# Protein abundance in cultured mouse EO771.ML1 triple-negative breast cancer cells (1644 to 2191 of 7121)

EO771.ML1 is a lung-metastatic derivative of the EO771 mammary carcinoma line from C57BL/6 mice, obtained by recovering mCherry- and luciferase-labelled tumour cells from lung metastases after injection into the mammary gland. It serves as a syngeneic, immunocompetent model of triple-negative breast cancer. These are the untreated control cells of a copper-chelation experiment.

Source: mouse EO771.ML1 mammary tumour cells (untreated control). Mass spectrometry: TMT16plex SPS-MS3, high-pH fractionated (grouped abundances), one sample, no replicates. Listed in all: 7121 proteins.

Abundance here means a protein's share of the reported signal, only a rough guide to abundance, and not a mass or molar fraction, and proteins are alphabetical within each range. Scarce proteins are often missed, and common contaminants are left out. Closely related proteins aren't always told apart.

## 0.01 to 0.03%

| gene | accession |
| --- | --- |
| Aamp | J3QN89 |
| Aars2 | Q14CH7 |
| Aatf | Q3URN5 |
| Abr | Q5SSL4 |
| Acadl | A0A0R4J083 |
| Acsl3 | Q9CZW4 |
| Acsl5 | Q3UC67 |
| Actl6a | Q505L1 |
| Actr10 | Q9QZB7 |
| Adam10 | O35598 |
| Adar | Q99MU3 |
| Add1 | Q8K232 |
| Adk | P55264 |
| Adrm1 | Q9JKV1 |
| Aebp1 | Q640N1 |
| Agps | A2AL50 |
| Agrn | M0QWP1 |
| Aim2 | Q91VJ1 |
| Aimp2 | Q8R010 |
| Aip | O08915 |
| Ak3 | Q9WTP7 |
| Akr1a1 | Q80XJ7 |
| Akr1b8 | P45377 |
| Anapc5 | Q3TXL9 |
| Ankle2 | Q6P1H6 |
| Anxa7 | Q922A2 |
| Ap2m1 | Q5FWI9 |
| Ap3m1 | Q9JKC8 |
| Apeh | A0A0R4J107 |
| Apex1 | Q544Z7 |
| Apobr | Q8VBT6 |
| Arf6 | P62331 |
| Arfgap3 | A0A0R4J0T8 |
| Arfip1 | G5E8V9 |
| Arhgap10 | Q6Y5D8 |
| Arhgap17 | Q3UIA2 |
| Arhgap45 | Q3TBD2 |
| Arhgef12 | F8VQN6 |
| Arid2 | E9Q7E2 |
| Arid4b | A2CG63 |
| Arih1 | Q9Z1K5 |
| Arpc5 | Q9CPW4 |
| Asah1 | Q78P93 |
| Asb6 | Q6BCN6 |
| Aspscr1 | Q8VBT9 |
| Atad1 | Q9D5T0 |
| Atf7ip | Q7TT18 |
| Atl3 | Q91YH5 |
| Atp6v1b2 | P62814 |
| Atp6v1e1 | P50518 |
| Atrn | B9EIU3 |
| Azi1 | B1AXI9 |
| Bag2 | Q91YN9 |
| Bag5 | Q8CI32 |
| Bbx | Q8VBW5 |
| Bcr | Q6PAJ1 |
| Bmp2k | Q91Z96 |
| Brd2 | Q7JJ13 |
| Brpf1 | Q80XK2 |
| Camk1 | Q3UY68 |
| Casp8 | Q3U607 |
| Cbll1 | A0A1X7SB71 |
| Cbx5 | Q61686 |
| Cd2ap | Q9JLQ0 |
| Cd63 | Q549D0 |
| Cdc123 | Q8CII2 |
| Cdc16 | Q3TI84 |
| Cdc37 | Q61081 |
| Cdk11b | A2A9P6 |
| Cdk4 | Q8BP21 |
| Cdk6 | Q64261 |
| Cenpc | P49452 |
| Chtf18 | A0A0R4J0I4 |
| Clasp2 | E9Q8N5 |
| Clpb | Q3URM1 |
| Clybl | Q8R4N0 |
| Cmip | B2RY70 |
| Cnn3 | Q9DAW9 |
| Cog2 | Q3TAN4 |
| Cope | O89079 |
| Cops3 | O88543 |
| Cops5 | O35864 |
| Coro7 | Q9D2V7 |
| Cox7c | P17665 |
| Cpsf6 | Q6NVF9 |
| Cpt2 | P52825 |
| Crk | Q5ND51 |
| Crkl | P47941 |
| Cryz | P47199 |
| Csnk1g3 | A0A494BAP2 |
| Csnk2a2 | Q545V8 |
| Ctnnbl1 | Q3UKS4 |
| Ctsb | P10605 |
| Cux1 | H3BKF6 |
| Cyb5r1 | Q9DB73 |
| Cyrib | Q921M7 |
| D19Bwg1357e | A0A0N4SUH4 |
| Dag1 | Q8CBE6 |
| Dbnl | Q62418 |
| Dcaf8 | Q8N7N5 |
| Ddr2 | Q62371 |
| Ddx31 | Q6NZQ2 |
| Ddx54 | Q8CD14 |
| Ddx56 | Q9D0R4 |
| Ddx58 | A7YY79 |
| Def6 | Q8C2K1 |
| Dhps | Q3TXU5 |
| Dhx37 | Q6NZL1 |
| Diap2 | K4PWM5 |
| Dlg1 | Q811D0 |
| Dnajb1 | Q9QYJ3 |
| Dnajb11 | Q99KV1 |
| Dnajc11 | Q5U458 |
| Dnmt3a | O88508 |
| Dpm1 | O70152 |
| Drg1 | P32233 |
| Dtymk | P97930 |
| Ebna1bp2 | Q9D903 |
| Echs1 | Q8BH95 |
| Ect2 | Q07139 |
| Eef1e1 | Q9D1M4 |
| Eefsec | Q499X6 |
| Efhd2 | Q8C845 |
| Ehd2 | Q8BH64 |
| Ehmt2 | A2CG76 |
| Eif1 | P48024 |
| Eif2ak4 | A2AUM0 |
| Eif2b3 | B1AUN2 |
| Eif2b4 | Q61749 |
| Eif4e | Q3TK95 |
| Elp3 | Q9CZX0 |
| Emilin2 | D0ESZ4 |
| Ep400 | Q8CHI8 |
| Epb4.1 | A2A841 |
| Eps8l2 | Q99K30 |
| Ercc6l | Q8BHK9 |
| Eri1 | Q7TMF2 |
| Erich1 | Q3UGP3 |
| Ermp1 | Q3UVK0 |
| Erp29 | P57759 |
| Exoc1 | Q6P1Y9 |
| Exoc2 | Q9D4H1 |
| Exoc7 | O35250 |
| Fah | P35505 |
| Fam111a | Q9D2L9 |
| Fam114a2 | Q8VE88 |
| Fam38a | E9PUQ9 |
| Fam40a | Q3UGC1 |
| Far1 | Q922J9 |
| Farp2 | D3Z4C0 |
| Fat1 | A0A1L1SQU7 |
| Fbxo38 | Q8BMI0 |
| Fer | P70451 |
| Fhip2a | Q8CDM8 |
| Fhl2 | Q543D7 |
| Fhod1 | Q6P9Q4 |
| Flot1 | O08917 |
| Fnbp1 | A2AQ43 |
| Fndc3a | F6TLV3 |
| Focad | A2AKG8 |
| Foxred1 | Q3TQB2 |
| Frg1 | Q78P92 |
| Fxr2 | Q6P5B5 |
| Gatad2b | Q8VHR5 |
| Gatd3 | Q9D172 |
| Gba1 | P17439 |
| Gbe1 | Q9D6Y9 |
| Get3 | O54984 |
| Gga2 | Q6P5E6 |
| Gigyf2 | G3UYG6 |
| Git2 | E9PVA6 |
| Glmn | Q8BZM1 |
| Glrx3 | Q9CQM9 |
| Glyr1 | D3YYT1 |
| Gmds | Q8K0C9 |
| Gnai2 | P08752 |
| Gnl1 | P36916 |
| Gnpda1 | O88958 |
| Gns | Q8BFR4 |
| Golga1 | Q9CW79 |
| Gpatch4 | Q3TFK5 |
| Gpd1l | Q3ULJ0 |
| Gpnmb | Q3TWC7 |
| Gps1 | G3UXW9 |
| Grlf1 | B2RTN5 |
| Gsdmd | Q9D8T2 |
| Gsk3b | E9QAQ5 |
| Gtf2b | Q3ULN2 |
| Gys1 | Q9Z1E4 |
| H1-4 | P43274 |
| H1-5 | P43276 |
| H2-D1 | W5XQG0 |
| H2az2 | Q3THW5 |
| Hat1 | Q8BY71 |
| Haus1 | Q8BHX1 |
| Haus7 | Q8BKT8 |
| Heatr5b | Q8C547 |
| Herc2 | Q4U2R1 |
| Hirip3 | Q8BLH7 |
| Hnrnph2 | P70333 |
| Hs1bp3 | Q3TC93 |
| Hsd17b12 | O70503 |
| Hspa2 | P17156 |
| Hspbp1 | Q99P31 |
| Il1rap | Q61730 |
| Il6st | V9GX00 |
| Imp4 | Q8VHZ7 |
| Ints10 | Q8K2A7 |
| Ist1 | Q9CX00 |
| Itm2c | Q91VK4 |
| Itsn1 | E9Q0N0 |
| Jmjd6 | B2WTI2 |
| Jpt2 | Q6PGH2 |
| Kank2 | Q8BX02 |
| Kcnab2 | Q3U0B0 |
| Kdm3a | Q6PCM1 |
| Kdm5c | P41230 |
| Kif20a | P97329 |
| Kif22 | Q3V300 |
| Kifc1 | Q9QWT9 |
| Kin | Q8K339 |
| Kirrel1 | Q80W68 |
| L1cam | A2AFG7 |
| Lamp1 | Q8VH34 |
| Lancl2 | F6RJV6 |
| Larp4b | Q6A0A2 |
| Las1l | A2BE28 |
| Lbr | Q3U9G9 |
| Limd1 | Q9QXD8 |
| Lnpk | Q7TQ95 |
| Lpcat3 | Q91V01 |
| Lrpap1 | Q52KI7 |
| Lsg1 | Q3UM18 |
| Ltbp1 | Q8CG19 |
| Macroh2a1 | Q9QZQ8 |
| Manf | Q80ZP8 |
| Map1s | Q8C052 |
| Map2k2 | Q91YS7 |
| Map3k4 | Q8K4X6 |
| Mark2 | E9QMP6 |
| Mbnl1 | A0A0A6YWB0 |
| Mcm3ap | Q9WUU9 |
| Mcmbp | Q8R3C0 |
| Med12 | A2AGH8 |
| Med17 | Q8VCD5 |
| Med24 | A6PW47 |
| Mepce | Q8K3A9 |
| Metap1 | Q8BP48 |
| Mettl13 | Q91YR5 |
| Mettl16 | Q5SW15 |
| Mfn1 | Q811U4 |
| Mga | E9QLG3 |
| Mical1 | Q8VDP3 |
| Mif | P34884 |
| Mmp14 | P53690 |
| Morf4l1 | Q3UIS6 |
| Mospd2 | B1AU74 |
| Mphosph10 | Q810V0 |
| Mprip | P97434 |
| Mrpl1 | Q99N96 |
| Mrpl11 | Q9CQF0 |
| Mrpl37 | Q921S7 |
| Mrps15 | Q9DC71 |
| Mrps22 | Q9CXW2 |
| Mrps31 | Q61733 |
| Mrps5 | Q99N87 |
| Mrps9 | Q9D7N3 |
| Msto1 | E9PUB7 |
| Mta3 | Q3UII8 |
| Mtmr3 | B1ATD5 |
| Mtss1 | Q6ZQB7 |
| Mvd | Q3UYC1 |
| Mydgf | Q9CPT4 |
| Myl6 | Q642K0 |
| Mylk | Q6PDN3 |
| Myo6 | E9Q175 |
| Naa10 | Q540H0 |
| Naa16 | Q9DBB4 |
| Nans | Q99J77 |
| Napa | Q9DB05 |
| Nceh1 | Q8BLF1 |
| Nck1 | Q99M51 |
| Ncoa5 | Q91W39 |
| Ndrg2 | Q9QYG0 |
| Ndufa10 | Q99LC3 |
| Ndufa5 | Q9CPP6 |
| Nedd1 | P33215 |
| Nelfa | Q3UK41 |
| Nfs1 | Q9Z1J3 |
| Nid1 | P10493 |
| Nit2 | Q9JHW2 |
| Nkrf | Q8BY02 |
| Nmd3 | Q99L48 |
| Nmi | O35309 |
| Noc4l | Q3UKH4 |
| Nol10 | Q3UFZ4 |
| Nop9 | Q8BMC4 |
| Npepl1 | Q6NSR8 |
| Nsa2 | Q9CR47 |
| Nt5c3a | Q9D020 |
| Ntn1 | O09118 |
| Nudt21 | Q9CQF3 |
| Nudt9 | Q8BVU5 |
| Nup85 | Q8R480 |
| Oga | Q9EQQ9 |
| Orc1 | Q3TPY7 |
| Os9 | Q8K2C7 |
| Osbpl3 | D3YTT6 |
| Osbpl9 | A2A8Z1 |
| OTTMUSWSBG00059279 | A0A1G5SJA5 |
| Otud7b | B2RUR8 |
| Oxsr1 | Q6P9R2 |
| P4ha1 | Q60715 |
| Paf1 | Q8K2T8 |
| Parp12 | Q8BZ20 |
| Parp14 | Q2EMV9 |
| Parp3 | Q3ULW8 |
| Parp9 | Q8CAS9 |
| Paxbp1 | P58501 |
| Pbdc1 | Q9D0B6 |
| Pcolce | Q3UIP2 |
| Pdcl3 | Q8BVF2 |
| Pdgfrb | P05622 |
| Pdhx | Q8BKZ9 |
| Pex14 | Q9R0A0 |
| Pex5 | O09012 |
| Pfdn2 | O70591 |
| Phf6 | Q9D4J7 |
| Pi4k2a | Q2TBE6 |
| Pi4k2b | Q8CBQ5 |
| Picalm | Q570Z8 |
| Pik3c2a | Q61194 |
| Pik3r1 | P26450 |
| Pip4k2b | Q80XI4 |
| Pitpnb | Q8JZZ5 |
| Plin3 | Q9DBG5 |
| Pmm2 | Q545N8 |
| Pnkp | Q9JLV6 |
| Pogz | Q0VGT3 |
| Pola2 | P33611 |
| Pold3 | Q9EQ28 |
| Polr1b | P70700 |
| Polr2c | A0A1D5RML8 |
| Polr3a | B2RXC6 |
| Pon3 | Q62087 |
| Ppa2 | Q91VM9 |
| Ppfia1 | B2RXQ2 |
| Ppie | Q9QZH3 |
| Ppp1r8 | Q8R3G1 |
| Ppp4r1 | E9PX53 |
| Ppp6c | Q9CQR6 |
| Prdx2 | Q61171 |
| Preb | Q9WUQ2 |
| Prim1 | Q3UZF0 |
| Prkaa1 | Q3TUQ7 |
| Prkacb | P68181 |
| Prkag1 | O54950 |
| Prkar1a | Q3TYK4 |
| Prkca | Q4VA93 |
| Prmt3 | Q922H1 |
| Prpf31 | Q8CCF0 |
| Prrc1 | Q3UPH1 |
| Psma2 | P49722 |
| Psmb7 | P70195 |
| Psmb8 | P28063 |
| Psmd10 | Q9Z2X2 |
| Psph | Q99LS3 |
| Ptcd3 | Q14C51 |
| Ptgr1 | Q91YR9 |
| Ptk2b | Q9QVP9 |
| Ptk7 | Q8BKG3 |
| Pus1 | Q9WU56 |
| Pxk | Q8BX57 |
| Pycr3 | Q9DCC4 |
| Qki | Q9QYS9 |
| Rab10 | Q4FJL0 |
| Rab34 | Q0PD20 |
| Rab5c | P35278 |
| Rad23a | P54726 |
| Rad23b | P54728 |
| Ralb | Q9JIW9 |
| Ralgapa1 | A0A2I3BRX9 |
| Raly | Q64012 |
| Ranbp1 | Q3U6M5 |
| Rap2c | Q8BU31 |
| Rapgef6 | B2RUJ6 |
| Raph1 | F2Z3U3 |
| Rasa3 | Q60790 |
| Raver1 | A0A158RFV1 |
| Rb1cc1 | Q9ESK9 |
| Rbm10 | Q99KG3 |
| Reps1 | O54916 |
| Rexo4 | Q6PAQ4 |
| Rhot1 | Q8BG51 |
| Rhou | Q9EQT3 |
| Rhox5 | Q4TU88 |
| Riok2 | Q9CQS5 |
| Riox2 | Q8CD15 |
| Ripk3 | Q9QZL0 |
| Rnaseh2a | Q9CWY8 |
| Rngtt | Q3UCK1 |
| Rpl15 | Q5M8Q0 |
| Rpl21 | Q4VA28 |
| Rpl27 | P61358 |
| Rpl27a | P14115 |
| Rpl35a | O55142 |
| Rpl38 | Q9JJI8 |
| Rplp2 | P99027 |
| Rpp38 | A2AJG0 |
| Rprd2 | Q6NXI6 |
| Rps20 | P60867 |
| Rps27 | Q6ZWU9 |
| Rps6ka4 | Q9Z2B9 |
| Rptor | A4FUW1 |
| Rreb1 | Q3UH06 |
| Rsbn1l | D3Z0K6 |
| RTRAF | Q9CQE8 |
| Sar1a | Q3TXJ4 |
| Sbf1 | Q6ZPE2 |
| Scfd2 | Q8BTY8 |
| Sde2 | Q8K1J5 |
| Sec22b | O08547 |
| Sec23b | Q3TYS4 |
| Sec24a | A2AA71 |
| Sec24b | Q80ZX0 |
| Sec24d | Q6NXL1 |
| Seh1l | Q8R2U0 |
| Senp3 | Q9EP97 |
| Septin6 | Q9R1T4 |
| Setdb1 | D3YYC3 |
| Sf3a2 | Q7TN25 |
| Sf3b4 | Q8QZY9 |
| Sh3bgrl | Q9JJU8 |
| Sh3gl1 | Q3TRJ7 |
| Sh3pxd2a | A0A494BBI9 |
| Sipa1l1 | Q8C0T5 |
| Sipa1l3 | G3X9J0 |
| Skic8 | A0MNP4 |
| Slc12a7 | B9EIV8 |
| Slc38a1 | Q8K2P7 |
| Slc4a7 | F8VQC9 |
| Slc5a3 | Q9JKZ2 |
| Slc7a1 | Q3UTL4 |
| Slu7 | Q8BHJ9 |
| Smad2 | Q62432 |
| Smarcd2 | Q99JR8 |
| Smarce1 | O54941 |
| Smek1 | E9Q481 |
| Smg8 | Q8VE18 |
| Snrpb | P27048 |
| Sod2 | P09671 |
| Sp1 | G3X8Q0 |
| Sparc | A0A1L1SSH9 |
| Spen | Q62504 |
| Spg7 | D3YZN4 |
| Spryd4 | Q91WK1 |
| Spryd7 | Q3TFQ1 |
| Srek1 | Q8BZX4 |
| Ssr1 | Q3TV94 |
| Stam | Q3TQ49 |
| Steap3 | A0A0R4J1G9 |
| Ston1 | Q8CDJ8 |
| Strn3 | Q9ERG2 |
| Stt3a | Q3TUR1 |
| Sugp1 | Q8CH02 |
| Supv3l1 | Q80YD1 |
| Surf6 | Q3V1X4 |
| Swap70 | Q6A028 |
| Tanc1 | E9QAF9 |
| Tarbp1 | E9Q368 |
| Tbl1x | Q9QXE7 |
| Tbrg4 | Q91YM4 |
| Tcf25 | Q8R3L2 |
| Tfam | A0A0R4J1N9 |
| Tfip11 | Q3TTV6 |
| Tgs1 | Q923W1 |
| Thoc5 | Q8BKT7 |
| Timm50 | Q9D880 |
| Tiprl | Q8BH58 |
| Tjp2 | A0A3B2WBH9 |
| Tma16 | Q9CR02 |
| Tmed10 | Q9D1D4 |
| Tmed9 | Q99KF1 |
| Tmem176b | Q9R1Q6 |
| Tmem59 | Q9QY73 |
| Tmem87a | Q8BXN9 |
| Tmf1 | B9EKI3 |
| Tmod3 | Q9JHJ0 |
| Tmtc3 | Q8BRH0 |
| Tnpo2 | Q99LG2 |
| Tns1 | E9Q0S6 |
| Tp53 | P02340 |
| Tp53bp2 | Q8CG79 |
| Tpm2 | P58774 |
| Tpm4 | Q6IRU2 |
| Traf2 | P39429 |
| Trim47 | Q8C0E3 |
| Trim56 | A0A0R4J0Q6 |
| Trip13 | Q3UA06 |
| Trmt6 | Q8CE96 |
| Trnt1 | Q8K1J6 |
| Tsc2 | A0A2I3BPP1 |
| Tsg101 | Q61187 |
| Ttc1 | Q91Z38 |
| Ttc21b | Q0HA38 |
| Ttk | P35761 |
| Tubb6 | Q3UMM1 |
| Txndc5 | Q3UBW8 |
| Uba3 | Q8C878 |
| Ube2i | P63280 |
| Ube2q1 | Q7TSS2 |
| Ube2s | Q921J4 |
| Ubqln2 | Q9QZM0 |
| Uchl5 | Q9WUP7 |
| Ufsp2 | Q99K23 |
| Ugp2 | Q3U548 |
| Unc5b | Q8K1S3 |
| Uqcrc1 | Q9CZ13 |
| Usp16 | Q99LG0 |
| Utp11 | Q9CZJ1 |
| Vav1 | Q3U4K7 |
| Vps11 | Q91W86 |
| Vps29 | Q9QZ88 |
| Vps36 | Q3TSR1 |
| Vps50 | Q8CI71 |
| Vta1 | Q9CR26 |
| Wdr18 | Q4VBE8 |
| Wdr26 | A0A494BB75 |
| Wdr44 | Q6NVE8 |
| Wdr48 | Q8BH57 |
| Wdr5 | P61965 |
| Whsc1l1 | D3Z197 |
| Wtap | E0CYH0 |
| Xab2 | Q3UKP5 |
| Xrcc1 | Q3TN28 |
| Yars2 | Q8BYL4 |
| Ykt6 | Q9CQW1 |
| Yme1l1 | O88967 |
| Ythdc2 | B2RR83 |
| Ythdf3 | Q8BYK6 |
| Zc3h13 | E9Q784 |
| Zc3h18 | G3X8T2 |
| Zc3h7a | Q3UBH9 |
| Zcchc2 | Q69ZB8 |
| Zeb2 | H9H9S3 |
| Znf598 | Q80YR4 |
| Znhit6 | Q3UFB2 |
| Zwint | Q9CQU5 |